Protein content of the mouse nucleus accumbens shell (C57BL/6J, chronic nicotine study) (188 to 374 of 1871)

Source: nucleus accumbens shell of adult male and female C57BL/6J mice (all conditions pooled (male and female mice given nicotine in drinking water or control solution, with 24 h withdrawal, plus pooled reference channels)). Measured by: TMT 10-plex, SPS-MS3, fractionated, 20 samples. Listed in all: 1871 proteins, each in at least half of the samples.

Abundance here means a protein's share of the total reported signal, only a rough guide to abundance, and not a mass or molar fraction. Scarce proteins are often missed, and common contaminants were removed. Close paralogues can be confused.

gene,protein name,amount (%)
Rac1/Rac2,Ras-related C3 botulinum toxin substrate 1,0.13
Atp5pf,"ATP synthase peripheral stalk subunit F6, mitochondrial",0.13
Anxa6,Annexin A6,0.13
Dld,"Dihydrolipoyl dehydrogenase, mitochondrial",0.13
Ywhaq,14-3-3 protein theta,0.12
Tufm,"Elongation factor Tu, mitochondrial",0.12
Hsph1,Heat shock protein 105 kDa,0.12
Ap2m1,AP-2 complex subunit mu,0.12
H1-3,Histone H1.3,0.12
Cadps,Calcium-dependent secretion activator 1,0.12
Dpysl3,Dihydropyrimidinase-related protein 3,0.12
Aak1,AP2-associated protein kinase 1,0.12
Ncdn,Neurochondrin,0.12
Hspa9,"Stress-70 protein, mitochondrial",0.12
Atp6v1h,V-type proton ATPase subunit H,0.12
Slc25a3,Solute carrier family 25 member 3,0.12
Fscn1,Fascin,0.12
Acly,ATP-citrate synthase,0.12
Cadm3,Cell adhesion molecule 3,0.12
Cyc1,"Cytochrome c1, heme protein, mitochondrial",0.12
Gstm1,Glutathione S-transferase Mu 1,0.12
Prkcb,Protein kinase C beta type,0.12
Napg,Gamma-soluble NSF attachment protein,0.12
Prdx2,Peroxiredoxin-2,0.12
Oxct1,"Succinyl-CoA:3-ketoacid coenzyme A transferase 1, mitochondrial",0.12
Atp6v1e1,V-type proton ATPase subunit E 1,0.11
Prkacb,cAMP-dependent protein kinase catalytic subunit beta,0.11
Ywhah,14-3-3 protein eta,0.11
Ahcyl1,S-adenosylhomocysteine hydrolase-like protein 1,0.11
Vdac3,Non-selective voltage-gated ion channel VDAC3,0.11
Plcb1,"1-phosphatidylinositol 4,5-bisphosphate phosphodiesterase beta-1",0.11
Prkcg,Protein kinase C gamma type,0.11
Crym,Ketimine reductase mu-crystallin,0.11
Ndufa4,Cytochrome c oxidase subunit NDUFA4,0.11
Cisd1,CDGSH iron-sulfur domain-containing protein 1,0.11
Septin11,Septin-11,0.11
Cycs,"Cytochrome c, somatic",0.11
Actr2,Actin-related protein 2,0.11
Atp5pb,"ATP synthase peripheral stalk subunit b, mitochondrial",0.11
Snap91,Clathrin coat assembly protein AP180,0.11
Eef2,Elongation factor 2,0.11
Hpca,Neuron-specific calcium-binding protein hippocalcin,0.11
Add2,Beta-adducin,0.11
Ogdh,2-oxoglutarate dehydrogenase complex component E1,0.11
Nfasc,Neurofascin,0.11
Arf1/Arf3/Arf2,ADP-ribosylation factor 1,0.11
Uqcrfs1,"Cytochrome b-c1 complex subunit Rieske, mitochondrial",0.11
Arhgdia,Rho GDP-dissociation inhibitor 1,0.11
Ppp3r1,Calcineurin subunit B type 1,0.1
Pdxk,Pyridoxal kinase,0.1
Actr3,Actin-related protein 3,0.1
Cct6a,T-complex protein 1 subunit zeta,0.1
Rab1a,Ras-related protein Rab-1A,0.1
Atp6v1c1,V-type proton ATPase subunit C 1,0.1
Cdc42,Cell division control protein 42 homolog,0.1
Hnrnpk,Heterogeneous nuclear ribonucleoprotein K,0.1
Rab6b,Ras-related protein Rab-6B,0.099
Dlg4,Disks large homolog 4,0.099
Thy1,Thy-1 membrane glycoprotein,0.099
Dbn1,Drebrin,0.099
Dlg2,Disks large homolog 2,0.098
Sod2,"Superoxide dismutase [Mn], mitochondrial",0.098
Rps27a/Uba52/Ubb/…,Ubiquitin-ribosomal protein eS31 fusion protein,0.098
Palm,Paralemmin-1,0.097
Cplx2,Complexin-2,0.097
Ddah1,"N(G),N(G)-dimethylarginine dimethylaminohydrolase 1",0.097
Dpysl5,Dihydropyrimidinase-related protein 5,0.096
Gatd3,"Glutamine amidotransferase-like class 1 domain-containing protein 3, mitochondrial",0.096
Tagln3,Transgelin-3,0.096
Qdpr,Dihydropteridine reductase,0.095
Septin3,Neuronal-specific septin-3,0.094
Dnm1l,Dynamin-1-like protein,0.093
Gpm6b,Neuronal membrane glycoprotein M6-b,0.093
Cct4,T-complex protein 1 subunit delta,0.093
Bin1,Myc box-dependent-interacting protein 1,0.093
Hnrnpu,Heterogeneous nuclear ribonucleoprotein U,0.093
Cox6b1,Cytochrome c oxidase subunit 6B1,0.092
Npepps,Puromycin-sensitive aminopeptidase,0.092
Vsnl1,Visinin-like protein 1,0.092
Hspa4l,Heat shock 70 kDa protein 4L,0.091
Ndufv1,"NADH dehydrogenase [ubiquinone] flavoprotein 1, mitochondrial",0.091
Ppp1ca,Serine/threonine-protein phosphatase PP1-alpha catalytic subunit,0.09
Cend1,Cell cycle exit and neuronal differentiation protein 1,0.09
Wdr1,WD repeat-containing protein 1,0.09
Slc17a7,Vesicular glutamate transporter 1,0.09
Map2k1,Dual specificity mitogen-activated protein kinase kinase 1,0.089
Rhob,Rho-related GTP-binding protein RhoB,0.089
Tpm3,Tropomyosin alpha-3 chain,0.088
Fkbp1a,Peptidyl-prolyl cis-trans isomerase FKBP1A,0.088
Hsp90b1,Endoplasmin,0.088
Gnai1,Guanine nucleotide-binding protein G(i) subunit alpha-1,0.087
Oxr1,Oxidation resistance protein 1,0.087
Sv2a,Synaptic vesicle glycoprotein 2A,0.087
Idh3g,"Isocitrate dehydrogenase [NAD] subunit gamma 1, mitochondrial",0.087
Canx,Calnexin,0.087
Mapk1,Mitogen-activated protein kinase 1,0.086
Stmn1,Stathmin,0.085
Eif4a2,Eukaryotic initiation factor 4A-II,0.085
Otub1,Ubiquitin thioesterase OTUB1,0.085
Cct2,T-complex protein 1 subunit beta,0.085
Cct5,T-complex protein 1 subunit epsilon,0.085
Hnrnpd,Heterogeneous nuclear ribonucleoprotein D0,0.085
Ndufa10,"NADH dehydrogenase [ubiquinone] 1 alpha subcomplex subunit 10, mitochondrial",0.085
Pde2a,"cGMP-dependent 3',5'-cyclic phosphodiesterase",0.084
Cadm2,Cell adhesion molecule 2,0.084
Ndufs3,"NADH dehydrogenase [ubiquinone] iron-sulfur protein 3, mitochondrial",0.083
Sod1,Superoxide dismutase [Cu-Zn],0.083
Pgm1,Phosphoglucomutase-1,0.083
Epb41l1,Band 4.1-like protein 1,0.083
Hnrnpa3,Heterogeneous nuclear ribonucleoprotein A3,0.082
Pclo,Protein piccolo,0.082
Uqcrb,Cytochrome b-c1 complex subunit 7,0.081
Phb1,Prohibitin 1,0.081
Tubb5,Tubulin beta-5 chain,0.08
Cltb,Clathrin light chain B,0.08
Prdx6,Peroxiredoxin-6,0.08
Capzb,F-actin-capping protein subunit beta,0.079
Calr,Calreticulin,0.079
Syngap1,Ras/Rap GTPase-activating protein SynGAP,0.079
Phf24,PHD finger protein 24,0.079
Cnrip1,CB1 cannabinoid receptor-interacting protein 1,0.079
Slc12a5,Solute carrier family 12 member 5,0.078
Actn2,Alpha-actinin-2,0.077
Gdi2,Rab GDP dissociation inhibitor beta,0.077
Ca2,Carbonic anhydrase 2,0.076
Rtn4,Reticulon-4,0.076
Atp5po,"ATP synthase peripheral stalk subunit OSCP, mitochondrial",0.075
Taldo1,Transaldolase,0.075
Dmxl2,DmX-like protein 2,0.075
Tcp1,T-complex protein 1 subunit alpha,0.075
Phgdh,D-3-phosphoglycerate dehydrogenase,0.074
Ntm,Neurotrimin,0.074
Mog,Myelin-oligodendrocyte glycoprotein,0.074
Fasn,Fatty acid synthase,0.074
Dbi,Acyl-CoA-binding protein,0.073
Pc,"Pyruvate carboxylase, mitochondrial",0.073
Gpd2,"Glycerol-3-phosphate dehydrogenase, mitochondrial",0.073
Dpp6,A-type potassium channel modulatory protein DPP6,0.073
Rab7a,Ras-related protein Rab-7a,0.072
Synpo,Synaptopodin,0.072
Pde10a,"cAMP and cAMP-inhibited cGMP 3',5'-cyclic phosphodiesterase 10A",0.072
Dctn1,Dynactin subunit 1,0.072
Arpc2,Actin-related protein 2/3 complex subunit 2,0.072
Pfn1,Profilin-1,0.071
Cyfip2,Cytoplasmic FMR1-interacting protein 2,0.07
Scrn1,Secernin-1,0.07
Vapa,Vesicle-associated membrane protein-associated protein A,0.07
Bcan,Brevican core protein,0.07
Rps3a,Small ribosomal subunit protein eS1,0.07
Rps3,Small ribosomal subunit protein uS3,0.07
Ube2n,Ubiquitin-conjugating enzyme E2 N,0.069
Tpm1,Tropomyosin alpha-1 chain,0.069
Vamp2,Vesicle-associated membrane protein 2,0.069
Coro1a,Coronin-1A,0.068
Dlst,"Dihydrolipoyllysine-residue succinyltransferase component of 2-oxoglutarate dehydrogenase complex, mitochondrial",0.068
Pak1,Serine/threonine-protein kinase PAK 1,0.068
Ptprz1,Receptor-type tyrosine-protein phosphatase zeta,0.068
Ndrg2,Protein NDRG2,0.068
Ndufv2,"NADH dehydrogenase [ubiquinone] flavoprotein 2, mitochondrial",0.068
Ndufs4,"NADH dehydrogenase [ubiquinone] iron-sulfur protein 4, mitochondrial",0.067
Clta,Clathrin light chain A,0.067
Psap,Prosaposin,0.066
Cyrib,CYFIP-related Rac1 interactor B,0.066
Rab14,Ras-related protein Rab-14,0.066
Nckap1,Nck-associated protein 1,0.065
Capza2,F-actin-capping protein subunit alpha-2,0.065
Dynll2,"Dynein light chain 2, cytoplasmic",0.065
Mtco2,Cytochrome c oxidase subunit 2,0.065
Usp5,Ubiquitin carboxyl-terminal hydrolase 5,0.064
Pcmt1,Protein-L-isoaspartate(D-aspartate) O-methyltransferase,0.064
Gstp1/Gstp2,Glutathione S-transferase P 1,0.064
Mt3,Metallothionein-3,0.064
Marcks,Myristoylated alanine-rich C-kinase substrate,0.064
Cct3,T-complex protein 1 subunit gamma,0.064
Sirpa,Tyrosine-protein phosphatase non-receptor type substrate 1,0.062
Nras,GTPase NRas,0.062
Etfa,"Electron transfer flavoprotein subunit alpha, mitochondrial",0.062
Sirt2,NAD-dependent protein deacetylase sirtuin-2,0.062
Tmod2,Tropomodulin-2,0.062
Pcbp1,Poly(rC)-binding protein 1,0.061
Ppid,Peptidyl-prolyl cis-trans isomerase D,0.061
Dclk1,Serine/threonine-protein kinase DCLK1,0.061
Pura,Transcriptional activator protein Pur-alpha,0.061
Ndufs6,"NADH dehydrogenase [ubiquinone] iron-sulfur protein 6, mitochondrial",0.061
Akr1b1,Aldo-keto reductase family 1 member B1,0.061
Rtn3,Reticulon-3,0.061
Gls,"Glutaminase kidney isoform, mitochondrial",0.06